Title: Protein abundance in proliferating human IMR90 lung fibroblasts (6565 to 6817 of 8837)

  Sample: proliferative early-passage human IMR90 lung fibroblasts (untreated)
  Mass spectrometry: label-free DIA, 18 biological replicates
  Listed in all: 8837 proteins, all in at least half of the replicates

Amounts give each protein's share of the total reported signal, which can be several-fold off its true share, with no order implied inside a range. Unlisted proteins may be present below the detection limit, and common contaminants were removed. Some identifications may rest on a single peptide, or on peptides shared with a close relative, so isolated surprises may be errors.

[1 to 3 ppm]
  ABHD4, (Lyso)-N-acylphosphatidylethanolamine lipase
  ABL2, Tyrosine-protein kinase ABL2
  ABRAXAS1, BRCA1-A complex subunit Abraxas 1
  ACOT2, Acyl-coenzyme A thioesterase 2, mitochondrial
  ACVR1B, Activin receptor type-1B
  ADGRA2, Adhesion G protein-coupled receptor A2
  AGPAT2, 1-acyl-sn-glycerol-3-phosphate acyltransferase beta
  AHDC1, Transcription factor Gibbin
  ALG14, UDP-N-acetylglucosamine transferase subunit ALG14
  ALKBH3, Alpha-ketoglutarate-dependent dioxygenase alkB homolog 3
  ALKBH8, tRNA (carboxymethyluridine(34)-5-O)-methyltransferase ALKBH8
  AMPD3, AMP deaminase 3
  ANGEL2, Protein angel homolog 2
  ARFRP1, ADP-ribosylation factor-related protein 1
  ARHGEF18, Rho guanine nucleotide exchange factor 18
  ARID4B, AT-rich interactive domain-containing protein 4B
  ATF7, Cyclic AMP-dependent transcription factor ATF-7
  ATF7IP, Activating transcription factor 7-interacting protein 1
  ATG2A, Autophagy-related protein 2 homolog A
  ATN1, Atrophin-1
  ATP2B2, Plasma membrane calcium-transporting ATPase 2
  ATP8B2, Phospholipid-transporting ATPase ID
  BDNF, Neurotrophic factor BDNF precursor form
  BICC1, Protein bicaudal C homolog 1
  BRCA2, Breast cancer type 2 susceptibility protein
  BRF1, Transcription factor IIIB 90 kDa subunit
  BTBD1, BTB/POZ domain-containing protein 1
  BTBD7, BTB/POZ domain-containing protein 7
  BTBD9, BTB/POZ domain-containing protein 9
  C12orf57, Protein C10
  C1orf50, Uncharacterized protein C1orf50
  CALB2, Calretinin
  CAMLG, Guided entry of tail-anchored proteins factor CAMLG
  CCDC85B, Coiled-coil domain-containing protein 85B
  CDC25B, M-phase inducer phosphatase 2
  CDCA2, Cell division cycle-associated protein 2
  CDCA7L, Cell division cycle-associated 7-like protein
  CDK5RAP2, CDK5 regulatory subunit-associated protein 2
  CDKN2AIPNL, CDKN2AIP N-terminal-like protein
  CENPI, Centromere protein I
  CEP250, Centrosome-associated protein CEP250
  CIZ1, Cip1-interacting zinc finger protein
  CLIP3, CAP-Gly domain-containing linker protein 3
  CLK2, Dual specificity protein kinase CLK2
  COA1, Cytochrome c oxidase assembly factor 1 homolog
  CPEB4, Cytoplasmic polyadenylation element-binding protein 4
  CPN1, Carboxypeptidase N catalytic chain
  CREB3L2, Cyclic AMP-responsive element-binding protein 3-like protein 2
  CRISPLD2, Cysteine-rich secretory protein LCCL domain-containing 2
  CRTC3, CREB-regulated transcription coactivator 3
  CTH, Cystathionine gamma-lyase
  DCAF10, DDB1- and CUL4-associated factor 10
  DDHD1, Phospholipase DDHD1
  DENND5A, DENN domain-containing protein 5A
  DHX40, Probable ATP-dependent RNA helicase DHX40
  DLG3, Disks large homolog 3
  DMXL1, DmX-like protein 1
  DNA2, DNA replication ATP-dependent helicase/nuclease DNA2
  DNAAF2, Protein kintoun
  DOCK9, Dedicator of cytokinesis protein 9
  DROSHA, Ribonuclease 3
  EEF1AKMT2, EEF1A lysine methyltransferase 2
  EFCAB14, EF-hand calcium-binding domain-containing protein 14
  EHBP1L1, EH domain-binding protein 1-like protein 1
  ELF1, ETS-related transcription factor Elf-1
  ELL2, RNA polymerase II elongation factor ELL2
  ELOVL4, Very long chain fatty acid elongase 4
  EME1, Structure-specific endonuclease subunit EME1
  ERMP1, Endoplasmic reticulum metallopeptidase 1
  EXTL3, Exostosin-like 3
  F2RL2, Proteinase-activated receptor 3
  FAAP100, Fanconi anemia core complex-associated protein 100
  FAM168A, Protein FAM168A
  FANCA, Fanconi anemia group A protein
  FASTKD3, FAST kinase domain-containing protein 3, mitochondrial
  FBXL17, F-box/LRR-repeat protein 17
  FGFR1, Fibroblast growth factor receptor 1
  FLRT3, Leucine-rich repeat transmembrane protein FLRT3
  FZR1, Fizzy-related protein homolog
  GABARAPL1, Gamma-aminobutyric acid receptor-associated protein-like 1
  GALT, Galactose-1-phosphate uridylyltransferase
  GCAT, 2-amino-3-ketobutyrate coenzyme A ligase, mitochondrial
  GNA14, Guanine nucleotide-binding protein subunit alpha-14
  GPALPP1, GPALPP motifs-containing protein 1
  GPRASP2, G-protein coupled receptor-associated sorting protein 2
  GTPBP2, GTP-binding protein 2
  HERPUD1, Homocysteine-responsive endoplasmic reticulum-resident ubiquitin-like domain member 1 protein
  HIC1, Hypermethylated in cancer 1 protein
  HMGXB4, HMG domain-containing protein 4
  ICE1, Little elongation complex subunit 1
  IFFO1, Non-homologous end joining factor IFFO1
  IFT88, Intraflagellar transport protein 88 homolog
  INTS12, Integrator complex subunit 12
  IRF2, Interferon regulatory factor 2
  KATNA1, Katanin p60 ATPase-containing subunit A1
  KBTBD6, Kelch repeat and BTB domain-containing protein 6
  KCTD15, BTB/POZ domain-containing protein KCTD15
  KDM5A, Lysine-specific demethylase 5A
  KIAA0930, Uncharacterized protein KIAA0930
  KIFC3, Kinesin-like protein KIFC3
  KLF10, Krueppel-like factor 10
  KPTN, KICSTOR complex protein kaptin
  KSR1, Kinase suppressor of Ras 1
  KYNU, Kynureninase
  LATS1, Serine/threonine-protein kinase LATS1
  LDB1, LIM domain-binding protein 1
  LETMD1, LETM1 domain-containing protein 1
  LIF, Leukemia inhibitory factor
  LOXL1, Lysyl oxidase homolog 1
  LTBP4, Latent-transforming growth factor beta-binding protein 4
  MAFG, Transcription factor MafG
  MAP3K6, Mitogen-activated protein kinase kinase kinase 6
  MAPKBP1, Mitogen-activated protein kinase-binding protein 1
  MAST2, Microtubule-associated serine/threonine-protein kinase 2
  MBD1, Methyl-CpG-binding domain protein 1
  MCRS1, Microspherule protein 1
  METTL2A, tRNA N(3)-cytidine methyltransferase METTL2A
  MFAP3, Microfibril-associated glycoprotein 3
  MTARC2, Mitochondrial amidoxime reducing component 2
  MTMR3, Phosphatidylinositol-3,5-bisphosphate 3-phosphatase MTMR3
  MTRR, Methionine synthase reductase
  MTSS2, Protein MTSS 2
  NDRG4, Protein NDRG4
  NOMO2, BOS complex subunit NOMO2
  NPC1L1, NPC1-like intracellular cholesterol transporter 1
  NPR3, Atrial natriuretic peptide receptor 3
  NR2F1, COUP transcription factor 1
  NRBP2, Nuclear receptor-binding protein 2
  NSMCE4A, Non-structural maintenance of chromosomes element 4 homolog A
  OSBPL6, Oxysterol-binding protein-related protein 6
  OSGEPL1, tRNA N6-adenosine threonylcarbamoyltransferase, mitochondrial
  PCNX3, Pecanex-like protein 3
  PEAR1, Platelet endothelial aggregation receptor 1
  PGAP6, Post-GPI attachment to proteins factor 6
  PGPEP1, Pyroglutamyl-peptidase 1
  PHETA2, Sesquipedalian-2
  PIAS1, E3 SUMO-protein ligase PIAS1
  PIK3CB, Phosphatidylinositol 4,5-bisphosphate 3-kinase catalytic subunit beta isoform
  PLEKHG5, Pleckstrin homology domain-containing family G member 5
  PLXDC2, Plexin domain-containing protein 2
  POGK, Pogo transposable element with KRAB domain
  POLE2, DNA polymerase epsilon subunit 2
  POLG, DNA polymerase subunit gamma-1
  POLR3E, DNA-directed RNA polymerase III subunit RPC5
  POMT2, Protein O-mannosyl-transferase 2
  PPP1R14A, Protein phosphatase 1 regulatory subunit 14A
  PPP2R3C, Serine/threonine-protein phosphatase 2A regulatory subunit B'' subunit gamma
  PSRC1, Proline/serine-rich coiled-coil protein 1
  PTCD2, Pentatricopeptide repeat-containing protein 2, mitochondrial
  PTPRM, Receptor-type tyrosine-protein phosphatase mu
  QSER1, Glutamine and serine-rich protein 1
  R3HDM1, R3H domain-containing protein 1
  RAB11FIP1, Rab11 family-interacting protein 1
  RAB3A, Ras-related protein Rab-3A
  RAB5IF, GEL complex subunit OPTI
  RAD9A, Cell cycle checkpoint control protein RAD9A
  RASL10B, Ras-like protein family member 10B
  RASSF3, Ras association domain-containing protein 3
  RBIS, Ribosomal biogenesis factor
  RBKS, Ribokinase
  RBM41, RNA-binding protein 41
  RBMX2, RNA-binding motif protein, X-linked 2
  RC3H2, Roquin-2
  RCCD1, RCC1 domain-containing protein 1
  RECQL5, ATP-dependent DNA helicase Q5
  RNASEH1, Ribonuclease H1
  RNASEL, 2-5A-dependent ribonuclease
  RNF126, E3 ubiquitin-protein ligase RNF126
  RNF216, E3 ubiquitin-protein ligase RNF216
  RNF41, E3 ubiquitin-protein ligase NRDP1
  RNFT1, E3 ubiquitin-protein ligase RNFT1
  RP9, Retinitis pigmentosa 9 protein
  RPS6KB2, Ribosomal protein S6 kinase beta-2
  RPUSD4, Pseudouridylate synthase RPUSD4, mitochondrial
  RSBN1, Lysine-specific demethylase 9
  RTN4IP1, NAD(P)H oxidoreductase RTN4IP1, mitochondrial
  S1PR2, Sphingosine 1-phosphate receptor 2
  SARDH, Sarcosine dehydrogenase, mitochondrial
  SCLT1, Sodium channel and clathrin linker 1
  SCUBE3, Signal peptide, CUB and EGF-like domain-containing protein 3
  SCYL3, Protein-associating with the carboxyl-terminal domain of ezrin
  SDR9C7, Short-chain dehydrogenase/reductase family 9C member 7
  SGCE, Epsilon-sarcoglycan
  SGMS2, Phosphatidylcholine:ceramide cholinephosphotransferase 2
  SIAE, Sialate O-acetylesterase
  SLC12A7, Solute carrier family 12 member 7
  SLC25A25, Mitochondrial adenyl nucleotide antiporter SLC25A25
  SLC35A5, UDP-sugar transporter protein SLC35A5
  SLC37A4, Glucose-6-phosphate exchanger SLC37A4
  SLC39A11, Zinc transporter ZIP11
  SLC39A6, Zinc transporter ZIP6
  SLC39A9, Zinc transporter ZIP9
  SLC6A8, Sodium- and chloride-dependent creatine transporter 1
  SLIT2, Slit homolog 2 protein
  SMAGP, Small cell adhesion glycoprotein
  SNTB1, Beta-1-syntrophin
  SNX16, Sorting nexin-16
  SOS2, Son of sevenless homolog 2
  SOWAHC, Ankyrin repeat domain-containing protein SOWAHC
  SOX9, Transcription factor SOX-9
  SPP2, Secreted phosphoprotein 24
  SPRY2, Protein sprouty homolog 2
  SREBF2, Sterol regulatory element-binding protein 2
  SRF, Serum response factor
  SS18, Protein SSXT
  ST7, Suppressor of tumorigenicity 7 protein
  SUOX, Sulfite oxidase, mitochondrial
  SUV39H1, Histone-lysine N-methyltransferase SUV39H1
  SYT1, Synaptotagmin-1
  TAB2, TGF-beta-activated kinase 1 and MAP3K7-binding protein 2
  TAF6L, TAF6-like RNA polymerase II p300/CBP-associated factor-associated factor 65 kDa subunit 6L
  TANGO2, Transport and Golgi organization protein 2 homolog
  TBXAS1, Thromboxane-A synthase
  TCEAL1, Transcription elongation factor A protein-like 1
  TCEAL9, Transcription elongation factor A protein-like 9
  TCTN3, Tectonic-3
  TEAD2, Transcriptional enhancer factor TEF-4
  TEX2, Testis-expressed protein 2
  TFPI, Tissue factor pathway inhibitor
  THBS4, Thrombospondin-4
  THSD4, Thrombospondin type-1 domain-containing protein 4
  TKTL2, Transketolase-like protein 2
  TLE3, Transducin-like enhancer protein 3
  TM2D1, TM2 domain-containing protein 1
  TMEM128, Transmembrane protein 128
  TMEM161A, Transmembrane protein 161A
  TMEM223, Transmembrane protein 223
  TNFAIP3, Tumor necrosis factor alpha-induced protein 3
  TOPBP1, DNA topoisomerase 2-binding protein 1
  TRIM44, Tripartite motif-containing protein 44
  TSPYL4, Testis-specific Y-encoded-like protein 4
  TUT1, Speckle targeted PIP5K1A-regulated poly(A) polymerase
  UBE3B, Ubiquitin-protein ligase E3B
  UPF3A, Regulator of nonsense transcripts 3A
  USF2, Upstream stimulatory factor 2
  USP38, Ubiquitin carboxyl-terminal hydrolase 38
  WASF1, Actin-binding protein WASF1
  WASHC2C, WASH complex subunit 2C
  WDR19, WD repeat-containing protein 19
  WDR45, WD repeat domain phosphoinositide-interacting protein 4
  WRAP73, WD repeat-containing protein WRAP73
  WRN, Bifunctional 3'-5' exonuclease/ATP-dependent helicase WRN
  YIPF2, Protein YIPF2
  ZDHHC5, Palmitoyltransferase ZDHHC5
  ZG16B, Pancreatic adenocarcinoma up-regulated factor
  ZKSCAN8, Zinc finger protein with KRAB and SCAN domains 8
  ZMYM1, Zinc finger MYM-type protein 1
  ZNF217, Zinc finger protein 217
  ZNF280C, Zinc finger protein 280C
  ZNF451, E3 SUMO-protein ligase ZNF451
  ZNF618, Zinc finger protein 618
  ZNF644, Zinc finger protein 644
  ZRSR2, U2 small nuclear ribonucleoprotein auxiliary factor 35 kDa subunit-related protein 2